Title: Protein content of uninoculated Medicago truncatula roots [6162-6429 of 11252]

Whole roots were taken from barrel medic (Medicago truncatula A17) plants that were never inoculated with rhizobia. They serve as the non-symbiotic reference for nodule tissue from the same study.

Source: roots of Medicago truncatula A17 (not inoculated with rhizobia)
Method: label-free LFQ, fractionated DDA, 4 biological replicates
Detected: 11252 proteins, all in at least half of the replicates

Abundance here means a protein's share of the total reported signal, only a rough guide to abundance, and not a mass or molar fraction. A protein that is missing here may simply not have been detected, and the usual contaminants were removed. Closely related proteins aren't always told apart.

Heavy metal P-type ATPase (25493424) [A0A072V003]: 17 ppm; Dihydroflavonol 4-reductase-like protein (11425962) [G7KZB8]: 17 ppm; Anthocyanin 5-aromatic acyltransferase (25487570) [A0A072VAG9]: 17 ppm; Syntaxin of plants protein (MTR_1g083790) [G7I9F5]: 17 ppm; Aminopeptidase (G7LJ03): 17 ppm; Biotin/lipoate A/B protein ligase family protein (25485533) [A0A072W1W0]: 17 ppm; Putative xenobiotic-transporting ATPase (MTR_4g124050) [G7JR16]: 17 ppm; Peptide-methionine (R)-S-oxide reductase (25502459) [I3SN78]: 17 ppm; Serine/threonine-protein phosphatase (G7L7X6): 17 ppm; Poly [ADP-ribose] polymerase (25499226) [A0A072U2F3]: 17 ppm; Peroxisome biogenesis protein (A0A072TW86): 17 ppm; Double-strand break repair protein (A0A072VBM0): 17 ppm; Tubulin beta chain (11415767) [G7LDD8]: 17 ppm; Group 1 family glycosyltransferase (MTR_2g102283) [A0A072VN57]: 17 ppm; Plant/F1M20-13 protein (11416891) [G7L6L1]: 17 ppm, found in 3 of 4.
LRR and NB-ARC domain disease resistance protein (25502906) [A0A072TSM1]: 17 ppm; Plant invertase/pectin methylesterase inhibitor (11419885) [G7LDE9]: 17 ppm; Import inner membrane translocase subunit tim16-like protein (25496161) [I3T971]: 17 ppm; MMS19 nucleotide excision repair-like protein (11432373) [G7IHZ6]: 17 ppm; Putative peptidase S54, rhomboid domain-containing protein (11411500) [G7KQP7]: 17 ppm; Cytochrome P450 family 71 protein (25496871) [A0A072UBT0]: 17 ppm; Cytochrome B561, amino-terminal protein (11411071) [G7JQG0]: 17 ppm; Tubby C 2 protein (11412364) [G7KFJ0]: 17 ppm; Putative transcription factor C2H2 family (MTR_3g011510) [A0A072UTH6]: 17 ppm; Plant/F1M20-13 protein (25493322) [A0A072UZK1]: 17 ppm; Cytosol aminopeptidase family protein (MTR_2g460760) [A0A072V8W3]: 17 ppm; Chalcone synthase family protein (MTR_5g007770) [G7K6H6]: 17 ppm; Receptor-like serine/threonine-protein kinase (G7LFV1): 17 ppm; AFG1-family ATPase (G7I6Z2): 17 ppm; XH/XS domain protein (MTR_4g131350) [G7JHX7]: 17 ppm.
Nucleolar protein,Nop52 protein (11442702) [G7JKJ1]: 17 ppm; Glycosyltransferase (25494049) [A0A072UQY5]: 17 ppm; Caffeoyl-CoA 3-O-methyltransferase (A0A072UP83): 17 ppm; Putative THUMP domain-containing protein (25485599) [A0A072VRE9]: 17 ppm; Uncharacterized protein (11414512) [G7I9Z4]: 17 ppm; Transmembrane protein, putative (25498517) [I3TAB7]: 17 ppm; Cellular retinaldehyde-binding/triple function, C-terminal (Q2HW59): 17 ppm; Putative sphingolipid C4-monooxygenase (11420110) [B7FLU5]: 17 ppm; GATA type zinc finger transcription factor family protein (11409193) [B7FH07]: 17 ppm; Glutamyl-tRNA(Gln) amidotransferase subunit A-like protein (A0A072TU58): 17 ppm; Extensin, putative (11440896) [G7LAV9]: 17 ppm; Centromere/kinetochore zw10-like protein (11425020) [G7K7G9]: 17 ppm; Transmembrane protein, putative (A0A072VQQ2): 17 ppm; Fasciclin-like arabinogalactan protein (11408001) [G7JPF9]: 17 ppm; DNA-damage-repair/toleration protein DRT111 (11441386) [G7JHL2]: 17 ppm.
Phosphatidylinositol 4-kinase beta-like protein (G7LE13): 17 ppm; Plant/K21P3-8 protein, putative (25499819) [A0A072TXB6]: 17 ppm; Pre-mRNA-splicing factor cwc-21, putative (MTR_1g010100) [A0A072VNT0]: 17 ppm; Nudix hydrolase-like protein (11428860) [G7KA76]: 17 ppm; Putative sodium/solute symporter (11407898) [G7K6S1]: 17 ppm; CASP-like protein (11418898) [G7LFX8]: 17 ppm; Chlorophyllide A oxygenase (G7LIM7): 17 ppm; Glycoside hydrolase family 5 protein (11431994) [G7KA56]: 17 ppm; DEAD-box ATP-dependent RNA helicase 29 (11442894) [G7JUZ3]: 17 ppm; Late embryogenesis abundant hydroxyproline-rich glycoprotein (25483722) [B7FMW8]: 17 ppm; Glycosyltransferase (G7KC64): 17 ppm; Peroxidase (11439576) [G7JMV9]: 17 ppm; Phosphatidylinositol 4-phosphate 5-kinase (G7L8W6): 17 ppm; Expansin-like protein B1 (25480356) [A0A072TH20]: 17 ppm; Proline-rich cell wall-like protein (G7J680): 17 ppm.
Isoflavone-7-O-methyltransferase (11430715) [Q1EDY7]: 17 ppm; 50S ribosomal L30-like protein (I3S856): 17 ppm; Photosystem I reaction center subunit XI (11408159) [Q2HW07]: 17 ppm, found in 3 of 4; Putative peptide-N(4)-(N-acetyl-beta-glucosaminyl)asparagine amidase (11438465) [G7KJV3]: 17 ppm; Coiled-coil protein (25487079) [A0A072VJX2]: 17 ppm; U3 small nucleolar ribonucleoprotein protein MPP10 (A0A072UQ57): 17 ppm; RPAP1-like, carboxy-terminal protein (MTR_5g046240) [G7JWY0]: 17 ppm; SWIB/MDM2 domain protein (A0A072UWI5): 17 ppm; Serine/threonine phosphatase family, 2C domain protein (11417468) [G7IMT1]: 17 ppm; GPN-loop GTPase 3 (11442198) [G7J6P4]: 17 ppm; Small GTPase family RAB protein (G7JBL5): 17 ppm; Glycoside hydrolase family 81 protein (25495543) [G8A0L0]: 17 ppm; Putative P-loop containing nucleoside triphosphate hydrolase (11442127) [G7JX27]: 17 ppm; 50S ribosomal protein L13 (A0A072TPI5): 17 ppm; ERD (Early-responsive to dehydration stress) family protein (G7KLA3): 17 ppm.
Putative transcription factor TCP family (11439813) [G7L283]: 17 ppm, found in 3 of 4; Transcription initiation factor (MTR_3g102840) [A0A072VCB1]: 17 ppm; Polygalacturonase/glycoside hydrolase family protein (25502095) [A0A072TUB0]: 17 ppm; Dihydroorotate dehydrogenase, putative (MTR_7g109980) [G7KTP9]: 17 ppm; Calmodulin-binding transcription activator 1 (A0A072UQ84): 17 ppm; Methyltransferase (11424361) [G7K281]: 17 ppm; WPP domain associated protein (A0A072V5F1): 17 ppm; Abscisic acid receptor PYL9-like protein (25482360) [A0A072VQL7]: 17 ppm; Vacuolar protein sorting-associated protein (G7IXK4): 17 ppm; Kinesin-like protein (11430085) [G7L0A2]: 17 ppm; Outer arm dynein light chain 1 (G7LE75): 17 ppm; Methyltransferase (A2Q5C4): 17 ppm; Adenine phosphoribosyltransferase-like protein (G7JAH8): 17 ppm; Plant-specific B3-DNA-binding domain protein (G7I578): 17 ppm; LRR receptor-like kinase (G7L1Q0): 17 ppm.
C3HC zinc finger-like protein (11440215) [A0A0C3X4V3]: 17 ppm; Phosphatase 2C family protein (MTR_2g020970) [A0A072V4H9]: 17 ppm; Ankyrin domain protein (25483938) [I3SCJ7]: 17 ppm; Putative Gnk2-like domain-containing protein (11442119) [G7KG39]: 17 ppm; Chitinase (Class Ib) / Hevein (11437617) [G7LA77]: 17 ppm; Clathrin-binding protein (A0A072UP89): 17 ppm; CASC3/barentsz eIF4AIII-binding protein (A0A072UG99): 17 ppm; Transmembrane protein, putative (MTR_7g087490) [G7L2P9]: 17 ppm; Histidine phosphotransfer protein (11421382) [A2Q3H8]: 17 ppm; Esophageal cancer associated protein, putative (G7I8I5): 17 ppm; U6 snRNA-associated Sm-like protein LSm4 (A0A072TRF6): 17 ppm; 4-hydroxyphenylpyruvate dioxygenase (11433008) [G7K3B8]: 17 ppm; Phloem protein 2-B11 (11431215) [G7I5K2]: 17 ppm; 50S ribosomal L18-like protein (11445003) [G7IE75]: 17 ppm; 3-oxo-delta(4,5)-steroid 5-beta-reductase-like protein (11427892) [G7JMR7]: 17 ppm.
tRNA (guanine(37)-N1)-methyltransferase (MTR_4g112015) [A0A072UQY3]: 17 ppm; Guanine nucleotide-binding protein subunit gamma 2 (A0A072VMI2): 17 ppm; 2-oxoglutarate-dependent dioxygenase (MTR_4g099380) [A0A072V0G4]: 17 ppm; Putative transcription factor WD40-like family (25483544) [A0A072VI76]: 16 ppm; Nuclear transcription factor Y protein (MTR_2g056000) [A0A072V8R2]: 16 ppm; Putative pseudouridylate synthase, tRNA pseudouridine(38-40) synthase (G7JGU0): 16 ppm; Quinone-oxidoreductase-like protein (MTR_7g055743) [A0A072U099]: 16 ppm; Putative calcium/calmodulin-dependent protein kinase (25499396) [A0A072U4S0]: 16 ppm; Glycosyltransferase (25501358) [A0A072TT58]: 16 ppm; Phosphatase 2C family protein (G7KTS4): 16 ppm; RNase L inhibitor ABC superfamily protein, putative (A0A072VEJ0): 16 ppm; Transmembrane 9 superfamily member (11443447) [G7JIE2]: 16 ppm; Catalytic/pyridoxal phosphate-binding protein (25501667) [A0A072TST6]: 16 ppm; Transmembrane protein, putative (MTR_8g106530) [G7LCF2]: 16 ppm; Ethanolamine-phosphate cytidylyltransferase (G7LIW7): 16 ppm.
4-coumarate:CoA ligase-like protein (11426040) [G7K6G3]: 16 ppm; Putative small GTPase superfamily, P-loop containing nucleoside triphosphate hydrolase (25496748) [A0A072UBW2]: 16 ppm; Integral membrane protein, putative (25484538) [A0A072VLM5]: 16 ppm; SNARE associated family protein (11411774) [G7KXT0]: 16 ppm; Hypoxanthine phosphoribosyltransferase (25485030) [A0A072VZY7]: 16 ppm; CDP-diacylglycerol-glycerol-3-phosphate 3-phosphatidyltransferase (25492140) [B7FN04]: 16 ppm; Pmr5/Cas1p GDSL/SGNH-like acyl-esterase family protein (11421666) [G7KVF6]: 16 ppm; Uncharacterized protein (25492606) [A0A072UMF7]: 16 ppm; GDSL-like lipase/acylhydrolase (25486026) [A0A072V4S0]: 16 ppm; Uncharacterized protein (G7KJ82): 16 ppm; Mediator of RNA polymerase II transcription subunit 4 (11426971) [G7KQF7]: 16 ppm; ATP-dependent 6-phosphofructokinase (G7L7C4): 16 ppm; Cytochrome P450 family protein (A0A072UY40): 16 ppm; Ubiquitin-conjugating enzyme (MTR_0332s0040) [A0A072TGI6]: 16 ppm; DNA polymerase delta small subunit (11437014) [G7KVD6]: 16 ppm.
Actin-related protein 2/3 complex subunit (11443510) [G7IZZ4]: 16 ppm; Non-specific serine/threonine protein kinase (A0A072VI48): 16 ppm; Anaphase-promoting complex subunit 7 (11440839) [G7IPZ9]: 16 ppm; Protein DETOXIFICATION (G7JIP1): 16 ppm; Putative amino acid transporter, transmembrane domain-containing protein (11424086) [G7JYU3]: 16 ppm; A1 cistron-splicing factor AAR2 (11439395) [G7KBQ2]: 16 ppm; Transmembrane amino acid transporter family protein (25495479) [A0A072U748]: 16 ppm; Low-temperature-induced 65 kDa protein (A0A072VNW0): 16 ppm; Uncharacterized protein (25499655) [A0A072U461]: 16 ppm; N-alpha-acetyltransferase 35, NatC auxiliary subunit (MTR_4g115450) [A0A072V1Y2]: 16 ppm; Flavin-containing monooxygenase (MTR_2g450310) [A0A072V8F1]: 16 ppm; Glycyl-tRNA synthetase alpha chain/beta chain (A0A072TWI9): 16 ppm; Serine/threonine phosphatase family, 2C domain protein (G7LB45): 16 ppm; Aldo/keto reductase family oxidoreductase (25498586) [A0A072UAY8]: 16 ppm; Cytochrome C oxidase assembly protein COX15 (MTR_3g095790) [G7JAZ9]: 16 ppm.
Casein lytic proteinase B3 (A0A072U702): 16 ppm; Ras GTPase-activating binding-like protein (A0A072TXQ8): 16 ppm; Ectonucleotide pyrophosphatase/phosphodiesterase (11436512) [G7LJJ3]: 16 ppm; ATP-dependent zinc metalloprotease FTSH-like protein (11419925) [G7JBI2]: 16 ppm; DEAD-box ATP-dependent RNA helicase-like protein (G7L3J8): 16 ppm; Putative phosphoinositide 5-phosphatase transcription factor WD40-like family (A0A072VM98): 16 ppm; Biogenesis of lysosome-related organelles complex-1 protein (11407266) [G7IZJ7]: 16 ppm; Glycosyltransferases (11408559) [G7K596]: 16 ppm; HN1-like protein (11428124) [G7J3S2]: 16 ppm; O-acetyltransferase family protein (A0A072UPV3): 16 ppm; Metal-dependent phosphohydrolase (25494275) [A0A072V367]: 16 ppm; Plastocyanin (11426844) [G7J5X6]: 16 ppm; Fatty acyl-CoA synthetase family protein (11426249) [G7K007]: 16 ppm; Putative transcription factor bHLH family (11440758) [G7IB14]: 16 ppm; Sister chromatid cohesion protein (11413944) [G7KMP7]: 16 ppm.
Hsp20/alpha crystallin family protein (G7L0H2): 16 ppm; Myosin-like protein (A0A072UQQ2): 16 ppm; FKBP12-interacting protein of 37 kDa-like protein, putative (MTR_0325s0020) [A0A072TRA5]: 16 ppm; Phototropin-2 protein (A0A072VCV1): 16 ppm; Myb/SANT-like DNA-binding domain protein (25499330) [A0A072U2X2]: 16 ppm, found in 3 of 4; Putative transcription factor Hap3/NF-YB family (G7IVW0): 16 ppm; Polygalacturonase/glycoside hydrolase family protein (11420255) [G7JLK8]: 16 ppm; BZIP transcription factor (11428070) [G7I6G4]: 16 ppm; N-acetyl-D-glucosamine kinase-like protein (G7KCY6): 16 ppm; Uncharacterized protein (25482156) [A0A072VEX8]: 16 ppm; LRR receptor-like kinase (G7LBX2): 16 ppm; Gibberellin-regulated family protein (25495229) [I3T630]: 16 ppm; Pathogenic type III effector avirulence factor Avr AvrRpt-cleavage: cleavage site protein (G7JAB0): 16 ppm; Ubiquitin carboxyl-terminal hydrolase (G7L4U7): 16 ppm; Ent-kaurene synthase (25486907) [A0A072VJA0]: 16 ppm.
Viral movement protein (MTR_8g080750) [A0A072TUS8]: 16 ppm, found in 3 of 4; SKIP interacting protein (25493275) [A0A072UNE2]: 16 ppm; Cinnamyl alcohol dehydrogenase (A0A072U2D5): 16 ppm; Microfibrillar-associated-like protein (11409733) [G7LH32]: 16 ppm; PLAT-plant-stress protein (25501928) [A0A072TVI2]: 16 ppm, found in 3 of 4; Brefeldin A-inhibited guanine nucleotide-exchange protein (25501014) [A0A072TQB9]: 16 ppm; Putative Gnk2-like domain-containing protein (11430755) [G7IFE2]: 16 ppm; Starch synthase, chloroplastic/amyloplastic (MTR_4g094595) [A0A072UNK6]: 16 ppm; Cytochrome P450 family 709 protein (G7KXG8): 16 ppm; Plastocyanin-like domain protein (11415130) [G7ID83]: 16 ppm; Putative ribosomal protein/NADH dehydrogenase (G7L937): 16 ppm; Citrate synthase (11437065) [G7K3F1]: 16 ppm; Afadin/alpha-actinin-binding protein (A0A072V333): 16 ppm; Cytochrome P450 family protein (G7LCS2): 16 ppm; Uncharacterized protein (G7JV47): 16 ppm.
Kinesin-like protein (11417327) [G7JLI3]: 16 ppm; Mitogen-activated protein kinase (11416919) [G7JRJ9]: 16 ppm; CBS domain CBSX5-like protein (11415812) [G7KQN1]: 16 ppm; Myosin heavy chain-like protein (11446448) [G7JZT3]: 16 ppm; DnaJ-class molecular chaperone (11424693) [G7IWH6]: 16 ppm; Disease resistance protein (CC-NBS-LRR class) family protein (25487592) [A0A072VB85]: 16 ppm; Disease resistance protein (TIR-NBS-LRR class), putative (25500544) [A0A072TNR3]: 16 ppm; Chromatin remodeling complex subunit (11405569) [G7JLF1]: 16 ppm; Putative transcription factor 25 (25500577) [G7ZZI1]: 16 ppm; Inactive purple acid phosphatase-like protein (G7IG95): 16 ppm; Phox (PX) domain protein (11436050) [G7JAH7]: 16 ppm; Chromatin remodeling complex subunit (11415434) [G7JE11]: 16 ppm; Putative ribosomal protein L24e (11421120) [B7FMU0]: 16 ppm; 60S ribosome subunit biogenesis protein NIP7 homolog (25490208) [I3ST48]: 16 ppm; Lysosomal pro-X carboxypeptidase-like protein (A0A072U369): 16 ppm.
MAP kinase kinase kinase (11436239) [G7LE28]: 16 ppm; Leucoanthocyanidin dioxygenase-like protein (25489187) [A0A072V8N5]: 16 ppm; Phototropic-responsive NPH3 family protein (MTR_2g048390) [G7IGI1]: 16 ppm; HAUS augmin-like complex subunit-like protein (11432688) [G7J611]: 16 ppm; M48 family peptidase (25488489) [A0A072UUV2]: 16 ppm; LRR receptor-like kinase (11414335) [G7J683]: 16 ppm; Peptide/nitrate transporter (25499001) [A0A072U2B8]: 16 ppm, found in 3 of 4; ADP,ATP carrier protein (MTR_2g102740) [G7IMG2]: 16 ppm; Calcium-transporting ATPase (MTR_3g103270) [A0A072V1Y4]: 16 ppm; Mediator of RNA polymerase II transcription subunit 18 (I3SRG1): 16 ppm; Amino acid permease (11425555) [G7JC64]: 16 ppm; Putative transcription factor WD40-like family (A0A072VIF9): 16 ppm; Protein translocase family protein (G7I7H3): 16 ppm; ADP-ribosylation factor GTPase-activating protein AGD10 (11412939) [G7IKU9]: 16 ppm; 60S ribosomal protein L18 (B7FMF5): 16 ppm.
Histone acetyltransferase (11415198) [G7IVB8]: 16 ppm; UDP-glucosyltransferase family protein (11426463) [G7KU74]: 16 ppm; CBS domain protein (11415395) [G7JTY3]: 16 ppm; Dom3z-like protein (11426961) [G7JYM5]: 16 ppm; Peptide N-acetyl-beta-D-glucosaminyl asparaginase amidase A (11419220) [G7I5U3]: 16 ppm; Aspartic protease in GUARD CELL-like protein (25485682) [A0A072VS01]: 16 ppm; Cellulose synthase (11406771) [G7LJG4]: 16 ppm; BTB/POZ domain plant protein (25502060) [A0A072TV73]: 16 ppm; LysM type receptor kinase (11407078) [G7JZ13]: 16 ppm; Putative Helicase superfamily 1/2, ATP-binding domain-containing protein (11436919) [G7JY95]: 16 ppm; Cwf18 pre-mRNA splicing factor (25484545) [A0A072VM63]: 16 ppm; Anion transporter 4 (11431786) [G7JKS8]: 16 ppm; Import inner membrane translocase subunit TIM14 (25499779) [I3T234]: 16 ppm; Putative Zinc finger, C2HC5-type (11446582) [G7JQZ7]: 16 ppm; FAD/NAD(P)-binding oxidoreductase family protein (MTR_5g013260) [G7JXH3]: 16 ppm.
Peptidyl-prolyl cis-trans isomerase (MTR_2g023120) [A0A072VFE9]: 16 ppm; Serine/Threonine-kinase Cx32, related protein (G7L9D6): 16 ppm; Pirin-like plant protein (A0A072TVC4): 16 ppm; KxDL motif CG10681-like protein (11408211) [G7L841]: 16 ppm; Non-specific phospholipase C4 (A0A072TMJ9): 16 ppm; Xyloglucan endotransglucosylase/hydrolase (G7IRJ8): 16 ppm; Long-chain-fatty-acid CoA ligase (AMP-forming) (11438515) [G7JAT4]: 16 ppm; Putative chromatin remodeler Bromodomain family (A0A072VCR8): 16 ppm; Glutathione S-transferase (25485680) [A0A072VR29]: 16 ppm; Putative glycosyltransferase (25495224) [A0A072UGL0]: 16 ppm; Xyloglucan endotransglucosylase/hydrolase (11439496) [G7KPU5]: 16 ppm; Putative SOUL heme-binding protein (25501478) [A0A072TS05]: 16 ppm, found in 3 of 4; Stress-induced protein, putative (25500177) [A0A072TKP9]: 16 ppm; Putative alcohol dehydrogenase (G7J3Y9): 16 ppm; Putative transferase, protein kinase RLK-Pelle-RLCK-VIIa-2 family (25490315) [A0A072V3B8]: 16 ppm.
Alpha/beta hydrolase family protein (25502174) [A0A072U5T9]: 16 ppm; DnaJ heat shock family protein (25487704) [A0A072VM07]: 16 ppm; Chromatin remodeling factor, putative (A0A072V2D5): 16 ppm; General transcription factor 3C-like protein (A0A072UAH7): 16 ppm; Phospholipid-transporting ATPase (11405245) [G7L712]: 15 ppm; S-adenosylmethionine-dependent methyltransferase, putative (MTR_2g460880) [A0A072VIU2]: 15 ppm; Pmr5/Cas1p GDSL/SGNH-like acyl-esterase family protein (11421701) [G7J195]: 15 ppm; Transmembrane protein, putative (11431444) [G7IUP0]: 15 ppm; Putative CBS domain, immunoglobulin E-set (MTR_0392s0010) [A0A072TF45]: 15 ppm; Defective in meristem silencing protein (A0A072UFX0): 15 ppm; AP-5 complex subunit zeta-like protein (11440873) [G7JDX5]: 15 ppm; Histone acetyltransferase GCN5 (25499192) [A0A072U411]: 15 ppm; Cryptochrome 2B apoprotein (A0A072VLR3): 15 ppm.